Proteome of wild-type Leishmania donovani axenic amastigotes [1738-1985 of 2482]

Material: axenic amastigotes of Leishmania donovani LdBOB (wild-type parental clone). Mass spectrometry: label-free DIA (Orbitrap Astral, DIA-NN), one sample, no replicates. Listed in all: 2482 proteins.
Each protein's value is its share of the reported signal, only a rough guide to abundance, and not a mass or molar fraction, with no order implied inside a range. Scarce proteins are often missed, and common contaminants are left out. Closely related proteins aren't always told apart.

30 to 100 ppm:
CGC20_0855 (Uncharacterized protein); CGC20_10200 (GRASP55/65 PDZ-like domain family protein); CGC20_11535 (Guanine nucleotide-binding beta subunit-like protein); CGC20_1170 (Centrin, putative); CGC20_1380 (Proteasome regulatory non-ATP-ase subunit, putative); CGC20_1400 (Amino acid transporter 19, putative); CGC20_14255 (Polyadenylate-binding protein); CGC20_15055 (Hypothetical_protein_conserved); CGC20_16185 (Palmitoyltransferase); CGC20_16535 (Prefoldin 5-like protein); CGC20_19290 (tRNA pseudouridine synthase TruD, putative); CGC20_19475 (2-methoxy-6-polyprenyl-1,4-benzoquinol methylase, mitochondrial); CGC20_20680 (TPR repeat family protein); CGC20_20865 (Amidinotransferase family protein); CGC20_21980 (Ubiquitin-2 like Rad60 SUMO-like family protein); CGC20_23020 (DNA polymerase).
CGC20_2490 (Adenylate kinase); CGC20_25990 (Plastid-encoded RNA polymerase subunit alpha); CGC20_26125 (Microsomal signal peptidase 12 kDa subunit (SPC12) family protein); CGC20_27675 (Uncharacterized protein); CGC20_27965 (Eukaryotic translation initiation factor 3 subunit I); CGC20_28565 (Calcineurin-like phosphoesterase domain family protein); CGC20_2905 (Uncharacterized protein); CGC20_29610 (Elongation factor G, mitochondrial); CGC20_3000 (ADP ribosylation factor 1); CGC20_30025 (WD domain, G-beta repeat family protein); CGC20_30070 (Ecotin family protein); CGC20_32750 (Serine-threonine kinase receptor-associated protein); CGC20_33995 (RNA polymerase-like protein, putative); CGC20_37930 (ER membrane protein complex subunit 2); CGC20_39580 (Glycogen synthase kinase 3, putative); CGC20_4320 (Thioredoxin).
CGC20_5175 (WD domain, G-beta repeat family protein); CGC20_5450 (Methyltransferase domain containing protein, putative); CGC20_6820 (Adenylate kinase isoenzyme 6 homolog); CGC20_7085 (Brix domain family protein); CGC21_1000 (mRNA (guanine-N(7))-methyltransferase); CGC21_10475 (E2 ubiquitin-conjugating enzyme); CGC21_10620 (EF-hand domain-containing protein); CGC21_10710 (Iron/zinc transporter protein-like protein); CGC21_10755 (Component of IIS longevity pathway SMK-1 family protein); CGC21_11405 (MYND finger family protein); CGC21_11425 (inosine/xanthosine triphosphatase); CGC21_11615 (Uncharacterized protein); CGC21_1305 (Rab-GTPase-TBC domain containing protein, putative); CGC21_13370 (Serine/threonine-protein phosphatase); CGC21_13605 (Chromatin assembly factor 1 subunit b-like protein); CGC21_13650 (Histidine phosphatase (Branch 2) family protein).
CGC21_13680 (Methyltransferase domain containing protein, putative); CGC21_14365 (RNA pol II accessory factor, Cdc73 family protein); CGC21_14505 (WD domain, G-beta repeat family protein); CGC21_1470 (Sulfhydryl oxidase); CGC21_15185 (Uncharacterized protein); CGC21_15395 (Stage V sporulation family protein); CGC21_15445 (CCR4-NOT transcription complex subunit 10, putative); CGC21_1630 (CRAL/TRIO domain family protein); CGC21_16450 (Fatty acyl-CoA reductase); CGC21_17045 (Calponin-homology (CH) domain-containing protein); CGC21_17790 (Insulinase (Peptidase M16) family protein); CGC21_18520 (Uncharacterized protein); CGC21_19345 (DUF6787 domain-containing protein); CGC21_19545 (J domain-containing protein); CGC21_20010 (Uncharacterized protein); CGC21_20060 (FAD dependent oxidoreductase family protein).
CGC21_20715 (Elongation factor Tu GTP binding domain family protein); CGC21_20880 (HD domain family protein); CGC21_21060 (ubiquitinyl hydrolase 1); CGC21_21490 (Myosin XXI); CGC21_22400 (DNA topoisomerase); CGC21_22660 (Eukaryotic translation initiation factor 3 subunit E); CGC21_23535 (Uncharacterized protein); CGC21_24070 (Uncharacterized protein); CGC21_2465 (Calcium-transporting ATPase); CGC21_24920 (Nucleolar protein, Nop52 family protein); CGC21_2525 (Uncharacterized protein); CGC21_26300 (Endonuclease/Exonuclease/phosphatase family protein); CGC21_27505 (Uncharacterized protein); CGC21_28405 (Uncharacterized protein); CGC21_28970 (Uncharacterized protein); CGC21_30035 (Uncharacterized protein).
CGC21_30725 (Cyclic nucleotide-binding domain family protein); CGC21_3080 (UTP--glucose-1-phosphate uridylyltransferase); CGC21_30880 (Uncharacterized protein); CGC21_31015 (Pep3/Vps18/deep orange family protein); CGC21_31560 (Aminopeptidase); CGC21_31810 (J domain-containing protein); CGC21_32415 (Sec1 family protein); CGC21_33350 (tRNA (guanine(26)-N(2))-dimethyltransferase); CGC21_33685 (Squalene monooxygenase); CGC21_33775 (Major Facilitator Superfamily protein); CGC21_34160 (Phosphoribosyl transferase domain family protein); CGC21_34860 (Cyclin, N-terminal domain family protein); CGC21_34990 (Kinesin-like protein); CGC21_35025 (WD domain, G-beta repeat family protein); CGC21_3515 (Kinetoplast polyadenylation/uridylation factor 1); CGC21_35230 (Prefoldin subunit family protein).
CGC21_35695 (Queuine tRNA-ribosyltransferase, putative); CGC21_35955 (Uncharacterized protein); CGC21_36065 (Uncharacterized protein); CGC21_36120 (Fas-binding factor 1 C-terminal domain-containing protein); CGC21_36265 (S-adenosylmethionine decarboxylase proenzyme); CGC21_36405 (CAS/CSE protein, C-terminus family protein); CGC21_38185 (Hypothetical_protein_conserved); CGC21_4000 (Uncharacterized protein); CGC21_4925 (Phosphoribulokinase/uridine kinase domain-containing protein); CGC21_4935 (ADP/ATP translocase); CGC21_5710 (Uncharacterized protein); CGC21_5780 (Uncharacterized protein); CGC21_6415 (Lysine decarboxylase family protein); CGC21_6780 (CS domain-containing protein); CGC21_7040 (Uncharacterized protein); CGC21_7530 (Proteophosphoglycan ppg4).
CGC21_8435 (SCAMP family protein); CGC21_8480 (Uncharacterized protein); CGC21_8580 (Complex 1 protein (LYR family) protein); CGC21_9100 (BRO1-like domain family protein); CGC21_9175 (Leucine Rich repeats (2 copies) family protein); LDBPK_010110 (Glutaredoxin-like protein); LDBPK_010700 (Uncharacterized protein); LDBPK_013360 (MYND-like zinc finger domain-containing protein); LDBPK_020220 (Uncharacterized protein); LDBPK_020340 (Proteasome regulatory non-ATPase subunit 6, putative); LDBPK_020630 (Nop14-like family, putative); LDBPK_030690 (Aminoacyl-tRNA editing domain containing protein, putative); LDBPK_030860 (Uncharacterized protein); LDBPK_041030 (COPI associated protein, putative); LDBPK_041210 (tRNA nucleotidyltransferase, putative); LDBPK_050870 (Uncharacterized protein).
LDBPK_060330 (Uncharacterized protein); LDBPK_060480 (ATP-NAD kinase-like protein); LDBPK_060630 (Carbonic anhydrase); LDBPK_060640 (Damage-control phosphatase ARMT1-like metal-binding domain-containing protein); LDBPK_060730 (C2 domain/Ankyrin repeats (3 copies)/Ankyrin repeat, putative); LDBPK_061220 (non-specific serine/threonine protein kinase); LDBPK_070120 (Uncharacterized protein); LDBPK_070460 (Leucine-rich repeat-containing protein 51); LDBPK_070780 (Topoisomerase-related function protein-like protein); LDBPK_070920 (RRM domain-containing protein); LDBPK_071090 (Proteasome activator complex subunit 4 C-terminal domain-containing protein); LDBPK_080420 (Guanine nucleotide-binding protein subunit beta-like protein); LDBPK_081300 (Histone deacetylase, putative); LDBPK_091000 (O-phosphoseryl-tRNA(Sec) selenium transferase); LDBPK_100860 (Uncharacterized protein); LDBPK_120120 (Uncharacterized protein).
LDBPK_120300 (NOT2/NOT3/NOT5 C-terminal domain-containing protein); LDBPK_120530 (Integral membrane bound transporter domain-containing protein); LDBPK_130370 (Uncharacterized protein); LDBPK_130540 (Palmitoyltransferase); LDBPK_130650 (C2 domain-containing protein); LDBPK_130700 (IQ calmodulin-binding motif family protein); LDBPK_131240 (Uncharacterized protein); LDBPK_131390 (Dynein heavy chain, putative); LDBPK_140300 (Uncharacterized protein); LDBPK_140340 (Kinase); LDBPK_140360 (CW-type domain-containing protein); LDBPK_150090 (ATP-dependent protease ATPase subunit HslU1, putative); LDBPK_150370 (Ecotin, putative); LDBPK_150720 (Hypothetical_protein_conserved); LDBPK_151320 (Ubiquitin hydrolase, putative); LDBPK_160780 (N-terminal region of Chorein, a TM vesicle-mediated sorter family protein).
LDBPK_160830 (Iron-sulfur assembly protein 1, putative); LDBPK_161420 (DNA-directed RNA polymerase); LDBPK_161580 (Uncharacterized protein); LDBPK_170610 (RNA-binding protein, putative); LDBPK_171350 (RNA cytidine acetyltransferase); LDBPK_180820 (Non-specific serine/threonine protein kinase); LDBPK_181320 (C3H1-type domain-containing protein); LDBPK_181430 (PAP-associated domain-containing protein); LDBPK_190570 (Amastin surface glycofamily protein); LDBPK_191550 (Hypothetical_protein_conserved); LDBPK_200760 (Uncharacterized protein); LDBPK_201010 (Uncharacterized protein); LDBPK_210580 (WD domain, G-beta repeat family protein); LDBPK_211570 (Uncharacterized protein); LDBPK_211580 (SMC hinge domain-containing protein); LDBPK_220380 (TFIIS helical bundle-like domain containing protein, putative).
LDBPK_220570 (C3H1-type domain-containing protein); LDBPK_220810 (Uncharacterized protein); LDBPK_220960 (Adaptor complex AP-1 medium subunit, putative); LDBPK_230600 (5'-3' exonuclease XRNC, putative); LDBPK_230660 (Poly(A)-specific ribonuclease PARN, putative); LDBPK_231360 (Uncharacterized protein); LDBPK_240630 (Ubiquitin carboxyl-terminal hydrolase); LDBPK_240650 (Kinesin-like protein); LDBPK_241000 (Uncharacterized protein); LDBPK_241010 (Replication factor C, subunit 1, putative); LDBPK_241140 (EF-hand domain-containing protein); LDBPK_241640 (RRM domain-containing protein); LDBPK_250170 (Cleavage and polyadenylation specificity factor subunit 2); LDBPK_250260 (Dynein light chain); LDBPK_251360 (Serine/threonine-protein phosphatase); LDBPK_262010 (Zinc finger PHD-type domain-containing protein).
LDBPK_262620 (Paraquat-inducible protein A, putative); LDBPK_270840 (ATP-binding cassette protein subfamily A, member 9, putative); LDBPK_271220 (Uncharacterized protein); LDBPK_281160 (Uncharacterized protein); LDBPK_281820 (Uncharacterized protein); LDBPK_282000 (Bms1-type G domain-containing protein); LDBPK_282840 (Molybdenum cofactor biosynthesis protein, putative); LDBPK_282870 (Serine/threonine-protein phosphatase); LDBPK_290100 (WD domain, G-beta repeat family protein); LDBPK_290710 (RNA-binding protein, putative); LDBPK_291130 (Cyclic nucleotide-binding domain-containing protein); LDBPK_292160 (Uncharacterized protein); LDBPK_292230 (UDP-glucose:Glycoprotein Glucosyltransferase, putative); LDBPK_292300 (Membrane-associated protein); LDBPK_292410 (Ubiquitin carboxyl-terminal hydrolase); LDBPK_300050 (MATH domain containing protein, putative).
LDBPK_301810 (Abnormal spindle-like microcephaly-associated protein ASH domain-containing protein); LDBPK_302730 (Arf3-interacting protein 1 N-terminal domain-containing protein); LDBPK_303300 (RNA helicase); LDBPK_310400 (Ig-like domain-containing protein); LDBPK_312130 (Uncharacterized protein); LDBPK_312660 (TerD domain family protein); LDBPK_313080 (Acetyl-CoA carboxylase, putative); LDBPK_320360 (Uncharacterized protein); LDBPK_320610 (Uncharacterized protein); LDBPK_320760 (Pan3 pseudokinase domain-containing protein); LDBPK_320900 (RRM domain-containing protein); LDBPK_322370 (Uncharacterized protein); LDBPK_322590 (Mitochondrial RNA binding complex 1 subunit, putative); LDBPK_330780 (Guanine nucleotide-binding protein subunit beta-like protein); LDBPK_332350 (Cilia- and flagella-associated protein 91); LDBPK_332500 (Nucleoporin).
LDBPK_332650 (UDP-N-acetylglucosamine diphosphorylase); LDBPK_341360 (NLI-interacting factor, putative); LDBPK_341810 (Hypothetical_protein_conserved); LDBPK_342220 (SEC7 domain-containing protein); LDBPK_342340 (SEC7 domain-containing protein); LDBPK_343820 (Arrestin-like N-terminal domain-containing protein); LDBPK_343890 (Ubiquitin carboxyl-terminal hydrolase); LDBPK_351110 (Uncharacterized protein); LDBPK_351270 (TIP49 C-terminus/Holliday junction DNA helicase ruvB N-terminus/AAA domain (Dynein-related subfamily)/AAA domain/ATPase family associated with various cellular activities (AAA), putative); LDBPK_351370 (Hypothetical_protein_conserved); LDBPK_352430 (Uncharacterized protein); LDBPK_352590 (RNA binding protein, putative); LDBPK_352900 (RNA polymerase-associated protein LEO1); LDBPK_352960 (Dynein light chain, putative); LDBPK_353260 (EF-hand domain-containing protein); LDBPK_353310 (Peroxin 19).
LDBPK_353550 (Uncharacterized protein); LDBPK_354530 (Sm protein F); LDBPK_360750 (KREPA4, putative); LDBPK_361740 (tRNA pseudouridine synthase A, putative); LDBPK_362320 (Uncharacterized protein); LDBPK_362850 (Metallo-peptidase, Clan MA(E) Family M41); LDBPK_363600 (Class-E vacuolar protein-sorting protein 24 (Vps24p), putative); LDBPK_367320 (Eukaryotic translation initiation factor 3 subunit 8, putative).